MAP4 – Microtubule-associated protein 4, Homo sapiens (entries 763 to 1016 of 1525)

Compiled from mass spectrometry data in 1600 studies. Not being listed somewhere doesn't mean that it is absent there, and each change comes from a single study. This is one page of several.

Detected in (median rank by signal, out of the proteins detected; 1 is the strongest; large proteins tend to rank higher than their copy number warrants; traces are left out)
* substantia nigra  no. 900 of 3200 (4 studies, 540 to 1000)
* prefrontal cortex  no. 640 of 1600 (3 studies, 230 to 1000)
* lung alveoli  no. 650 of 1700 (1 study)
* maternal-fetal contact region  no. 550 of 1200 (1 study)
* HPB-ALL cells  no. 910 of 3200 (1 study)
* LUHMES cells  no. 1100 of 4700 (2 studies, 760 to 1400)
* KM12SM cells  no. 1300 of 6700 (1 study)
* amnion  no. 750 of 2100 (1 study)
* BPH1 cells  no. 640 of 1600 (1 study)
* Huh7 xenograft tumor (Homo sapiens with Mus musculus)  no. 1100 of 4400 (1 study)
* bronchoalveolar lavage fluid  no. 720 of 1900 (4 studies, 260 to 3100)
* SCaBER cells  no. 1200 of 5400 (1 study)
* transplanted colon organoids  no. 1100 of 4700 (1 study)
* CFPAC-1 cells  no. 780 of 2200 (2 studies, 680 to 880)
* NP/inner annulus fibrosus  no. 520 of 990 (1 study)
* occipital cortex  no. 1000 of 3800 (1 study)
* iPSC-derived microglia  no. 1200 of 4800 (4 studies, 440 to 3400)
* parietal cortex  no. 1000 of 3700 (1 study)
* duodenum  no. 580 of 1200 (1 study)
* olfactory bulb  no. 940 of 3000 (2 studies, 690 to 1200)
* OE33 cells  no. 1200 of 4600 (2 studies, 980 to 1300)
* peripheral blood leukemia cells  no. 1300 of 5600 (3 studies, 930 to 1600)
* cortical plate  no. 870 of 2600 (1 study)
* myocardium  no. 930 of 2800 (1 study)
* liver  no. 1200 of 4700 (21 studies, middle half 950 to 1500)
* middle temporal gyrus  no. 1000 of 3200 (1 study)
* temporal lobe  no. 1100 of 3800 (1 study)
* Caki-1 cells  no. 840 of 2200 (3 studies, 470 to 1500)
* HepaRG cells  no. 840 of 2200 (3 studies, 460 to 900)
* bone marrow leukemic blasts  no. 840 of 2200 (1 study)
* sensorimotor cortex  no. 1000 of 3200 (1 study)
* primary hepatocytes  no. 1300 of 4900 (3 studies, 1200 to 1900)
* gingival crevicular fluid (Homo sapiens with microbial community)  no. 900 of 2500 (1 study)
* ovary  no. 1100 of 3600 (2 studies, 910 to 1300)
* bronchoalveolar lavage fluid (Homo sapiens with Severe acute respiratory syndrome coronavirus 2)  no. 490 of 720 (1 study)
* low-density neutrophils  no. 1000 of 3200 (1 study)
* A431 cells  no. 1400 of 6200 (4 studies, 1200 to 1800)
* blood serum  no. 680 of 1300 (1 study)
* ileal surface epithelium  no. 610 of 1100 (1 study)
* AML cells  no. 1400 of 5800 (4 studies, 310 to 2300)
* jejunal enteroids  no. 1500 of 6700 (1 study)
* BE(2)-C cells  no. 1400 of 5400 (2 studies, 1300 to 1500)
* macrophages  no. 1100 of 3600 (2 studies, 530 to 1800)
* amniotic fluid cells  no. 990 of 2700 (1 study)
* outer annulus fibrosus  no. 740 of 1500 (1 study)
* hepatocytes  no. 1100 of 3500 (7 studies, 520 to 1900)
* lymph node  no. 860 of 2000 (1 study)
* appendix  no. 870 of 2000 (1 study)
* pheochromocytoma cells  no. 1200 of 3600 (1 study)
* embryo  no. 680 of 1200 (1 study)
* LN-18 cells  no. 940 of 2300 (1 study)
* epiretinal membrane  no. 670 of 1200 (1 study)
* endometrial organoids  no. 650 of 1100 (1 study)
* 92-1 cells  no. 1100 of 2900 (1 study)
* OSU-CLL cells  no. 590 of 840 (1 study)
* Huh7 cells (Homo sapiens with Zika virus)  no. 870 of 1800 (1 study)
* HMy2.C1R cells  no. 1800 of 7700 (1 study)
* bone marrow  no. 1300 of 3800 (2 studies, 1000 to 1500)
* tubulointerstitium  no. 740 of 1300 (1 study)
* iPSC-derived dopaminergic neurons  no. 1900 of 8800 (1 study)
* CD34+ bone marrow cells  no. 1300 of 4100 (1 study)
* leukemic stem/progenitor cells  no. 1800 of 7800 (1 study)
* sputum  no. 930 of 1900 (2 studies, 730 to 1100)
* patient-derived tumoroids  no. 1700 of 6600 (1 study)
* mobilized peripheral blood CD34+ cells  no. 1900 of 8300 (1 study)
* Purkinje cells  no. 1300 of 3400 (1 study)
* mural thrombus  no. 910 of 1700 (1 study)
* lens  no. 690 of 980 (1 study)
* bile duct  no. 1200 of 2800 (2 studies, 380 to 2000)
* jejunal mucosa  no. 1800 of 6400 (1 study)
* circulating osteoprogenitor cells  no. 1200 of 2900 (1 study)
* sonicate fluid  no. 980 of 1900 (2 studies, 410 to 1500)
* KM12C cells  no. 1900 of 6800 (1 study)
* C1R cells  no. 1100 of 2200 (1 study)
* olfactory mucosa  no. 1300 of 3300 (1 study)
* peripheral blood AML blasts  no. 1800 of 5500 (1 study)
* SK-N-BE(2)-C cells  no. 1600 of 4700 (1 study)
* thyroid  no. 1100 of 2000 (2 studies, 1000 to 1200)
* NCI-H660 cells  no. 2400 of 9500 (1 study)
* nasal secretions  no. 910 of 1400 (1 study)
* teratoma  no. 1500 of 3400 (1 study)
* AML blasts  no. 1900 of 5800 (2 studies, 990 to 2800)
* metastatic tumor  no. 1200 of 2100 (1 study)
* temporal cortex  no. 1800 of 4800 (2 studies, 1300 to 2300)
* Huh7 cells (Homo sapiens with Dengue virus)  no. 1100 of 1800 (1 study)
* tumor-associated macrophages  no. 1800 of 4700 (2 studies, 1600 to 2100)
* neutrophils  no. 1500 of 3100 (4 studies, 76 to 2700)
* jejunal enterocytes  no. 2200 of 6200 (1 study)
* HSC-6 cells  no. 1600 of 3200 (1 study)
* tear fluid  no. 1600 of 3100 (4 studies, 730 to 1900)
* SCC-25 cells  no. 1600 of 3300 (1 study)
* rectal cancer  no. 1900 of 4000 (1 study)
* CD4+ CAR-T cells  no. 2100 of 5100 (1 study)
* blood neutrophils  no. 2000 of 4200 (4 studies, 1800 to 3400)
* VM-Cub-1 cells  no. 1500 of 2400 (1 study)
* RT-112 cells  no. 1600 of 2600 (1 study)
* premotor cortex  no. 2000 of 3700 (1 study)
* diffuse intrinsic pontine glioma cells  no. 1700 of 2600 (1 study)
* intracellular in epithelial cells (Pseudomonas aeruginosa with Homo sapiens)  no. 2200 of 4200 (1 study)
* mature monocyte-derived dendritic cells  no. 2100 of 3800 (1 study)
* monocyte-derived mature dendritic cells  no. 2200 of 3900 (1 study)
* entorhinal cortex  no. 2500 of 4800 (1 study)
* mature monocyte-derived dendritic cells (Homo sapiens with human herpesvirus 1)  no. 2200 of 3800 (1 study)
* HCC1937 cells  no. 2400 of 4100 (1 study)
* monocyte-derived mature dendritic cells (Homo sapiens with Human alphaherpesvirus 1)  no. 2400 of 3900 (1 study)
* monocyte-derived mature dendritic cells (Homo sapiens with Human alphaherpesvirus 2)  no. 2500 of 3900 (1 study)
* CA1 region of hippocampus  no. 3000 of 5300 (1 study)
* perirhinal cortex  no. 2900 of 4900 (1 study)
* skull bone marrow  no. 2800 of 4300 (1 study)
* skull  no. 3100 of 5100 (1 study)
* MDA-MB-415 cells  no. 2800 of 4000 (1 study)
* SaOS-2 cells  no. 4000 of 7000 (1 study)

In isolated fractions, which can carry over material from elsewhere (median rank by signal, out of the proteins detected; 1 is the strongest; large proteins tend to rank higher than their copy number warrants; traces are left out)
* breast cancer bone metastatic cells, Dact1 condensates  no. 2 of 1100 (1 study)
* fibroblasts, organelles (Homo sapiens with Murine respirovirus)  no. 14 of 6700 (1 study)
* fibroblasts, organelles  no. 17 of 6700 (1 study)
* colorectal cancer cell lines, culture medium  no. 33 of 4100 (1 study)
* pancreatic cancer cell lines, culture medium  no. 34 of 4100 (1 study)
* HAP1 cells, nucleus  no. 27 of 2400 (1 study)
* Huh7 cells, cytoplasm  no. 42 of 5700 (1 study)
* fibroblasts, cytosol  no. 45 of 6100 (1 study)
* lung cancer cell lines, culture medium  no. 38 of 4100 (1 study)
* cancer-associated fibroblasts, culture medium  no. 41 of 4100 (1 study)
* fibroblasts, cytosol (Homo sapiens with Murine respirovirus)  no. 51 of 5900 (1 study)
* RPE1 cells, DNA-protein cross-links  no. 33 of 2200 (1 study)
* fibroblasts, nucleus (Homo sapiens with Murine respirovirus)  no. 62 of 6600 (1 study)
* hippocampus, lysis buffer extract  no. 50 of 4300 (1 study)
* fibroblasts, nucleus  no. 63 of 6600 (1 study)
* K562 cells, NP-40-soluble fraction  no. 58 of 5400 (1 study)
* hippocampus, RIPA buffer extract  no. 51 of 4200 (1 study)
* prefrontal cortex, extracellular vesicles  no. 25 of 820 (1 study)
* MDA-MB-231 cells, perchloric acid-soluble fraction  no. 22 of 540 (1 study)
* hippocampus, extracellular vesicles  no. 28 of 870 (1 study)
* retina, lysis buffer extract  no. 67 of 4400 (1 study)
* retina, RIPA buffer extract  no. 72 of 4600 (1 study)
* caudate nucleus, extracellular vesicles  no. 34 of 840 (1 study)
* stomach, ultrafiltrate below 10 kDa  no. 53 of 1700 (1 study)
* iPSC-derived astrocytes, culture medium  no. 78 of 3100 (1 study)
* Huh7 cells, nucleus  no. 98 of 4200 (1 study)
* H1703 cells, culture medium  no. 52 of 1100 (1 study)
* cancer-associated myofibroblasts, culture medium  no. 51 of 1000 (1 study)
* MDA-MB-231 cells, sheddome supernatant  no. 76 of 2100 (1 study)
* iPSC-derived cardiac fibroblast matrix, decellularized extracellular matrix  no. 130 of 5700 (1 study)
* podocytes, integrin adhesion complexes  no. 30 of 280 (1 study)
* PC-3 cells, membranes  no. 130 of 4600 (1 study)
* frontal cortex, sarkosyl-insoluble fraction  no. 52 of 720 (1 study)
* aorta, heparin cation exchange peak  no. 85 of 1900 (1 study)
* pancreatic stellate cells, culture medium  no. 92 of 2100 (1 study)
* KU812 cells, RNA-binding proteome  no. 78 of 1400 (1 study)
* H1975 cells, culture medium  no. 79 of 1200 (1 study)
* HEK293 cells, exported nanoparticle-condensate complexes  no. 130 of 2500 (1 study)
* WI-26 fibroblasts, culture medium  no. 110 of 2000 (1 study)
* U2OS cells, mitochondria  no. 120 of 2100 (1 study)
* KM12L4a cells, culture medium  no. 140 of 2700 (1 study)
* Huh7 cells, culture medium  no. 100 of 1400 (1 study)
* myotubes, culture medium  no. 140 of 2500 (1 study)
* endothelial cell-pericyte junctions, cell-cell junctions  no. 74 of 630 (1 study)
* UL3 cells, acid-soluble proteins  no. 54 of 340 (1 study)
* HNSCC cell lines, culture medium  no. 170 of 3000 (1 study)
* appendix, lysosome-enriched fraction  no. 150 of 2100 (1 study)
* HCA2 fibroblasts, cytosol  no. 55 of 300 (1 study)
* glioblastoma cells, culture medium  no. 160 of 2400 (1 study)
* engineered vascular tissue, soluble extract  no. 290 of 8100 (1 study)
* HEK293F cells, sucrose cushion pellet  no. 160 of 2000 (1 study)
* plasma cells, cell surface  no. 210 of 3500 (1 study)
* LN-308 cells, culture medium  no. 120 of 1100 (1 study)
* bronchoalveolar lavage fluid, depleted of abundant proteins  no. 150 of 1700 (1 study)
* HCT116 cells, cytoplasm  no. 200 of 3000 (2 studies, 140 to 260)
* spinal cord, synaptoneurosomes  no. 280 of 5500 (1 study)
* H522 cells, culture medium  no. 130 of 1300 (1 study)
* BJ fibroblasts, protein aggregates  no. 150 of 1500 (1 study)
* foreskin fibroblasts, cytoplasm  no. 300 of 5900 (1 study)
* brain microvascular endothelial cells, culture medium  no. 160 of 1700 (1 study)
* lung microvascular endothelial cells, culture medium  no. 71 of 300 (1 study)
* U2OS cells, microtubule-enriched residue  no. 220 of 2800 (1 study)
* RPE1 cells, chromatin  no. 300 of 4600 (1 study)
* H1650 cells, culture medium  no. 120 of 730 (1 study)
* PANC-1 cells, culture medium  no. 210 of 2200 (2 studies, 200 to 230)
* HEK293 cells, soluble fraction  no. 300 of 4300 (1 study)
* metastatic melanoma tissue, extracellular vesicles  no. 350 of 6000 (1 study)
* BEAS-2B cells, nucleus  no. 280 of 3600 (1 study)
* OE21 cells, culture medium  no. 160 of 1200 (1 study)
* adipocytes, mitochondria  no. 210 of 2000 (1 study)
* OVCAR-8 cells, cell surface  no. 180 of 1300 (1 study)
* tumoroids, culture medium  no. 130 of 760 (1 study)
* dental pulp stem cells, culture medium  no. 230 of 2300 (1 study)
* SUIT-2 cells, culture medium  no. 210 of 1900 (1 study)
* cerebral cortex, microvessels  no. 400 of 6100 (1 study)
* cerebral cortex, synaptoneurosomes  no. 380 of 5400 (1 study)
* MRC-5 cells, membranes  no. 150 of 870 (1 study)
* bone marrow mesenchymal stromal cells, culture medium  no. 230 of 1900 (1 study)
* HD-MB03 cells, nucleus  no. 240 of 2200 (1 study)
* HEK293 cells, culture medium  no. 270 of 2500 (1 study)
* MIA PaCa-2 cells, soluble fraction  no. 240 of 2000 (1 study)
* HEK293F cells, cytoplasm  no. 410 of 5700 (1 study)
* keratinocytes, culture medium  no. 220 of 1600 (1 study)
* MEG-01 cells, secretome  no. 270 of 2300 (1 study)
* MDA-MB-231 cells, culture medium  no. 290 of 2700 (3 studies, 120 to 420)
* MIA PaCa-2 cells, culture medium  no. 290 of 2600 (2 studies, 230 to 350)
* U2OS cells, SDS-insoluble fraction  no. 180 of 1000 (1 study)
* HS-5 cells, culture medium  no. 250 of 1900 (1 study)
* stem cells from human exfoliated deciduous teeth, culture medium  no. 270 of 2100 (1 study)
* A549 cells, culture medium  no. 320 of 2900 (2 studies, 160 to 470)
* pancreatic ductal adenocarcinoma cells, secretome  no. 330 of 3100 (1 study)
* HCT116 cells, membranes  no. 340 of 3100 (2 studies, 220 to 450)
* white matter, extracellular vesicles  no. 360 of 3500 (1 study)
* aortic valve, extracellular vesicles  no. 180 of 900 (1 study)
* brain, sarkosyl-insoluble fraction  no. 310 of 2500 (1 study)
* mesenchymal stromal cells, extracellular vesicles  no. 290 of 2200 (1 study)
* KBM-7 cells, chromatin  no. 350 of 3200 (1 study)
* trophectoderm stem cells, cell surface  no. 200 of 1000 (1 study)
* naive pluripotent stem cells, chromatin  no. 490 of 5600 (1 study)
* HUVEC, culture medium  no. 370 of 3100 (1 study)
* LS1034 cells, culture medium  no. 520 of 5700 (1 study)
* breast adipose tissue, extracellular vesicles  no. 330 of 2300 (1 study)
* Brodmann area 39 cortex, sarkosyl-insoluble fraction  no. 250 of 1200 (1 study)
* MCF-7 cells, extracellular vesicles  no. 310 of 2000 (1 study)
* U937 cells, culture medium  no. 330 of 2100 (1 study)
* HFFF-TERT fibroblasts, cell surface  no. 320 of 1900 (2 studies, 140 to 490)
* HBEC34-KT cells, culture medium  no. 270 of 1400 (1 study)
* iPSC-derived motor neurons, synaptosomes  no. 430 of 3300 (1 study)
* HF-TERT fibroblasts, cell surface (Homo sapiens with human cytomegalovirus)  no. 310 of 1700 (1 study)
* breast cancer cell lines, culture medium  no. 300 of 1500 (1 study)
* SW1573 cells, culture medium  no. 250 of 970 (1 study)
* Huh7 cells, polysomes (Homo sapiens with Poliovirus)  no. 250 of 990 (1 study)
* BEAS-2B cells, cytoplasm  no. 500 of 3800 (1 study)
* ASC52telo cells, extracellular vesicles  no. 510 of 3700 (1 study)
* KG-1a cells, SMA-resistant membranes  no. 450 of 2700 (1 study)
* retinal pigment epithelium, mitochondria-enriched fraction  no. 560 of 4100 (1 study)
* HEK293 cells, polysome fractions 11-20  no. 430 of 2300 (1 study)
* MDA-MB-231 cells, cytosol  no. 600 of 4200 (1 study)
* glioblastoma cells, mitochondria-associated membranes  no. 800 of 7500 (1 study)
* SH-SY5Y cells, mitochondria  no. 510 of 3000 (1 study)
* HEK293 cells, nucleoplasm  no. 540 of 3400 (1 study)
* frontal cortex, aggregate-depleted supernatant  no. 370 of 1500 (1 study)
* aorta, anion exchange early peak  no. 330 of 1200 (1 study)
* AC16 cells, extracellular vesicles  no. 430 of 2000 (1 study)
* brain, total lysate  no. 320 of 1100 (1 study)
* A549 cells, early endosomes (Homo sapiens with Influenza A virus)  no. 840 of 7400 (1 study)
* Man-13 embryonic stem cells, culture medium  no. 470 of 2300 (1 study)
* coronary artery endothelial cells, nucleus  no. 330 of 1200 (1 study)
* RPE-1 cells, cell-derived extracellular matrix  no. 340 of 1200 (1 study)
* BLaER1 cells, chromatin  no. 690 of 4800 (1 study)
* 3D bone model, culture medium  no. 480 of 2300 (1 study)
* aorta, whole extract  no. 350 of 1200 (1 study)
* substantia nigra pars compacta, neuromelanin granules  no. 350 of 1200 (1 study)
* aorta, anion exchange late peak  no. 420 of 1700 (1 study)
* apoptotic bodies, extracellular vesicles  no. 480 of 2200 (1 study)
* skin, cellular extract  no. 400 of 1500 (1 study)
* angular gyrus, sarkosyl-insoluble fraction  no. 900 of 7500 (1 study)
* HCT116 cells, nucleus  no. 540 of 2700 (3 studies, 360 to 770)
* HCT116 cells, culture medium  no. 520 of 2400 (2 studies, 510 to 520)
* brain microvascular endothelial cells, extracellular vesicles  no. 570 of 2900 (1 study)
* pancreatic stellate cells, cell surface  no. 450 of 1800 (1 study)
* Jurkat cells, nucleus  no. 480 of 1900 (1 study)